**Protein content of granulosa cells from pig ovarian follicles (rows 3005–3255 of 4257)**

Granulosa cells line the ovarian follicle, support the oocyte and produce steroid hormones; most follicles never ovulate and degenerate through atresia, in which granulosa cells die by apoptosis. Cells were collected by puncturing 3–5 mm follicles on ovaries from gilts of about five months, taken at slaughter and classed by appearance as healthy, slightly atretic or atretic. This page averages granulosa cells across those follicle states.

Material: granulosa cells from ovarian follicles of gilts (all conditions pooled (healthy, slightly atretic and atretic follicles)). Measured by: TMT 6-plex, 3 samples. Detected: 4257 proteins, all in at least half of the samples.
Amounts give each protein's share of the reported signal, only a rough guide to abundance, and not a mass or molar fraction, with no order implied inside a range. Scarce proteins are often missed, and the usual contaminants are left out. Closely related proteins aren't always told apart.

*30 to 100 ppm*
A0A075B7I6 Ig-like domain-containing protein
ABCB6 Uncharacterized protein
ABHD11 Uncharacterized protein
ADCY6 Uncharacterized protein
ADRBK1 Protein-serine/threonine kinase
ALCAM Uncharacterized protein
AP1S1 Uncharacterized protein
APOBEC3H Uncharacterized protein
APOOL MICOS complex subunit
ARHGEF40 Uncharacterized protein
ARID4B Uncharacterized protein
ARMC8 Armadillo repeat-containing protein 8
ARPC3 Actin-related protein 2/3 complex subunit 3
ATP5ME ATP synthase F(0) complex subunit e, mitochondrial
AUP1 Uncharacterized protein
BAG1 Uncharacterized protein
BCAP29 Uncharacterized protein
BCL9 B-cell CLL/lymphoma 9 protein
BCS1L Uncharacterized protein
BICD2 Uncharacterized protein
BOD1L1 Uncharacterized protein
BRD8 Uncharacterized protein
C12H17orf49 Uncharacterized protein
C19orf43 Telomerase RNA component interacting RNase
C2orf88 Uncharacterized protein
C5orf24 Uncharacterized protein
C8orf33 Uncharacterized protein
CABLES1 Uncharacterized protein
CAMK1D Uncharacterized protein
CASP3 Caspase-3
CDC23 Uncharacterized protein
CDKAL1 Uncharacterized protein
CHD1 Uncharacterized protein
CHPF2 Uncharacterized protein
CIAO1 Probable cytosolic iron-sulfur protein assembly protein CIAO1
CIZ1 Uncharacterized protein
CLNS1A Uncharacterized protein
COA3 Uncharacterized protein
COL1A2 Uncharacterized protein
CPOX Uncharacterized protein
CPSF4 Uncharacterized protein
DAB1 Uncharacterized protein
DCAF13 Uncharacterized protein
DCTN3 Dynactin subunit 3
DCTN4 Uncharacterized protein
DCTPP1 Uncharacterized protein
DDX52 Uncharacterized protein
DENND2A Uncharacterized protein
DHRS11 Uncharacterized protein
DHX38 Uncharacterized protein
DLGAP4 Uncharacterized protein
ECSIT Uncharacterized protein
EFTUD1 Elongation factor-like GTPase 1
ELMO3 Uncharacterized protein
EMC6 Uncharacterized protein
ENGASE Uncharacterized protein
EP300 Uncharacterized protein
EXOSC2 Uncharacterized protein
EXOSC6 Uncharacterized protein
F1S078 Uncharacterized protein
F1S5F4 Uncharacterized protein
F1S981 Uncharacterized protein
F1SMJ9 Uncharacterized protein
F1SQK5 Uncharacterized protein
F1SQL0 Uncharacterized protein
F1SRW8 Uncharacterized protein
FADS1 Uncharacterized protein
FAM134C Reticulophagy regulator family member 3
FAM136A Uncharacterized protein
FAM3A Uncharacterized protein
FDX1 Adrenodoxin, mitochondrial
FECH Ferrochelatase
FOXK2 Uncharacterized protein
FUCA2 Uncharacterized protein
FUNDC2 FUN14 domain-containing protein 2
GATA4 Uncharacterized protein
GATC Glutamyl-tRNA(Gln) amidotransferase subunit C, mitochondrial
GDPD1 Uncharacterized protein
GIMAP1 Uncharacterized protein
GORASP1 Uncharacterized protein
GPR108 Uncharacterized protein
GPRIN3 Uncharacterized protein
GRK5 Protein-serine/threonine kinase
HARS2 Uncharacterized protein
HDAC4 Histone deacetylase
HSD17B14 Uncharacterized protein
HSF1 Uncharacterized protein
I3L5C8 Uncharacterized protein
I3L710 Uncharacterized protein
I3LAT7 Uncharacterized protein
I3LBQ4 Uncharacterized protein
I3LBV4 Uncharacterized protein
I3LDG9 Uncharacterized protein
I3LDY4 Uncharacterized protein
I3LE03 Uncharacterized protein
I3LGM1 E3 ubiquitin-protein ligase UBR5
I3LH89 Uncharacterized protein
I3LLY0 Uncharacterized protein
I3LNH8 Uncharacterized protein
I3LSF9 Uncharacterized protein
I3LTF9 Kinesin-like protein
IGKC Uncharacterized protein
IMPDH1 Inosine-5-monophosphate dehydrogenase
INTS9 Uncharacterized protein
ISCA2 Uncharacterized protein
ITGA3 Uncharacterized protein
KIAA1462 Junctional cadherin 5 associated
KIAA2013 Uncharacterized protein
KIF11 Uncharacterized protein
LCLAT1 1-acylglycerol-3-phosphate O-acyltransferase 8
LIG4 DNA ligase
LOC100153899 Serpin domain-containing protein
LOC100154179 Golgi pH regulator A isoform 1
LOC100156325 Serpin domain-containing protein
LOC100511100 Mediator of RNA polymerase II transcription subunit 24
LOC100521615 Uncharacterized protein
LOC100526194 Exocyst complex component Sec8
LOC100621245 Uncharacterized protein
LOC100621801 Polypeptide N-acetylgalactosaminyltransferase
LOC100626309 DNA damage-binding protein 2
LOC100626534 Chloride channel protein
LOC100737114 Uncharacterized protein
LOC100737729 Uncharacterized protein
LOC100737965 Uncharacterized protein
LOC100738263 SPRY domain-containing protein 4
LOC100738707 Uncharacterized protein
LOC100739376 TSC22 domain family member 2
LOC102163992 Uncharacterized protein
LONP2 Lon protease homolog 2, peroxisomal
LOXL3 Uncharacterized protein
LRCH3 Uncharacterized protein
LSM11 Uncharacterized protein
MAP2K6 Uncharacterized protein
MAPK3 Uncharacterized protein
MAPK8IP3 Uncharacterized protein
MBIP Uncharacterized protein
MCMBP Uncharacterized protein
MME Neprilysin
MON2 Uncharacterized protein
MPI Mannose-6-phosphate isomerase
MRPL16 Uncharacterized protein
MRPL38 Uncharacterized protein
MRPL39 Uncharacterized protein
MTA3 Metastasis associated 1 family member 3
MTCL1 Uncharacterized protein
MTX1 Metaxin-1
MVK Mevalonate kinase
NDUFA12 NADH dehydrogenase [ubiquinone] 1 alpha subcomplex subunit 12
NDUFAB1 Acyl carrier protein
NKTR Uncharacterized protein
NOL6 Uncharacterized protein
NRDC Uncharacterized protein
NUBP2 Cytosolic Fe-S cluster assembly factor NUBP2
NUDT2 Bis(5'-nucleosyl)-tetraphosphatase [asymmetrical]
NVL Nuclear VCP like
ORM1 Alpha-1-acid glycoprotein
PACS1 Uncharacterized protein
PAK1 Uncharacterized protein
PAM Uncharacterized protein
PAPOLG Uncharacterized protein
PCYOX1L Uncharacterized protein
PES1 Pescadillo homolog
PI4K2A Uncharacterized protein
PIK3CA Uncharacterized protein
PIN4 Peptidyl-prolyl cis-trans isomerase
PKD2 Uncharacterized protein
PLEKHA2 Uncharacterized protein
PMF1 Polyamine modulated factor 1.SPMF1
POLDIP3 Uncharacterized protein
POLR1D Uncharacterized protein
POLR3E Uncharacterized protein
POMGNT2 Uncharacterized protein
POP4 Uncharacterized protein
PPP1CA Serine/threonine-protein phosphatase
PPP1R21 Uncharacterized protein
PRIM2 DNA primase large subunit
PRKAG1 5'-AMP-activated protein kinase subunit gamma-1
PROC Vitamin K-dependent protein C
PSMB4 Proteasome subunit beta type
PSME2 Proteasome activator complex subunit 2
PSMG1 Proteasome assembly chaperone 1
PTP4A2 Uncharacterized protein
RC3H1 Uncharacterized protein
RCC1L Uncharacterized protein
RELA NF-kappaB transcription factor p65 subunit
RIDA Uncharacterized protein
RMDN1 Uncharacterized protein
RNASEH1 Ribonuclease H1
RP2 Protein XRP2
RPL7L1 Large ribosomal subunit protein uL30
RPS6KB1 Ribosomal protein S6 kinase
RUNX1 Uncharacterized protein
S100A6 Protein S100-A6
SCPEP1 Carboxypeptidase
SELENOS Selenoprotein S
SETD2 Uncharacterized protein
SGPP1 Uncharacterized protein
SLC25A4 Uncharacterized protein
SLC27A4 Uncharacterized protein
SMC6 Uncharacterized protein
SMS Uncharacterized protein
SNRPE Small nuclear ribonucleoprotein E
SNX30 Uncharacterized protein
SNX9 Sorting nexin
SPAST Spastin
SPATS2 Spermatosis associated serine rich 2
SPG21 Uncharacterized protein
SPP2 Secreted phosphoprotein 24
SPRYD7 Uncharacterized protein
SSH1 Uncharacterized protein
STRIP1 Uncharacterized protein
SWAP70 Uncharacterized protein
SYAP1 Uncharacterized protein
TBC1D1 TBC1 domain family member 1
THNSL1 Uncharacterized protein
TMEM87A Uncharacterized protein
TRAPPC3 Uncharacterized protein
TRIM59 Uncharacterized protein
TRMT6 Uncharacterized protein
TSNAX Uncharacterized protein
TXLNG Uncharacterized protein
TXNDC17 Uncharacterized protein
UAP1 Uncharacterized protein
UBE2O Uncharacterized protein
UBE4B Ubiquitin conjugation factor E4
UBR2 Uncharacterized protein
UCHL3 Ubiquitin carboxyl-terminal hydrolase
UFC1 Ubiquitin-fold modifier-conjugating enzyme 1
UPRT Uncharacterized protein
URI1 Uncharacterized protein
USP19 Uncharacterized protein
USP40 Uncharacterized protein
UTP15 Uncharacterized protein
VIPAS39 Uncharacterized protein
VPS13A Uncharacterized protein
VPS37B Uncharacterized protein
VPS53 Uncharacterized protein
WBSCR22 18S rRNA (guanine-N(7))-methyltransferase
WDR12 Ribosome biogenesis protein WDR12
WDR41 Uncharacterized protein
WDR6 Uncharacterized protein
WNK1 Serine/threonine-protein kinase WNK1
YIPF3 Protein YIPF
ZCCHC6 Terminal uridylyl transferase 7
ZFP64 Uncharacterized protein
ZNF275 Uncharacterized protein
ZNF384 Uncharacterized protein
ZNF629 Uncharacterized protein
ZNF827 Uncharacterized protein
ZSCAN20 Uncharacterized protein
ZYX Uncharacterized protein